Dmel\CG17575 – Uncharacterized protein, isoform B, Drosophila melanogaster

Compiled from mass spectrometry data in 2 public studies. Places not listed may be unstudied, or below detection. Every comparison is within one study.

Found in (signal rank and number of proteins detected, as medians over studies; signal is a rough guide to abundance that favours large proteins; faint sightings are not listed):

• testis	no. 3600 of 5700 (1 study)

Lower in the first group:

• P. entomophila infection (6 h) vs uninfected, in dissected guts of adult male Drosophila melanogaster: 6.2x (n=5)
• P. entomophila infection (16 h) vs uninfected, in dissected guts of adult male Drosophila melanogaster: quantified only in male uninfected (n=5)